## Chlorocebus sabaeus WASH complex subunit 4 (WASHC4)

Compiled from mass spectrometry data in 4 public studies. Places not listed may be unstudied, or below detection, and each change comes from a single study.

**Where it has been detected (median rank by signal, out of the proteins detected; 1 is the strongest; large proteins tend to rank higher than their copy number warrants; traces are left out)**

* Vero E6 cells; rank 1200 of 5100 (2 studies, 840 to 1500)
* COS-7 cells; rank 1800 of 7900 (1 study)
* Vero E6 cells (Chlorocebus sabaeus with Severe acute respiratory syndrome coronavirus 2); rank 1500 of 4400 (3 studies, 920 to 1600)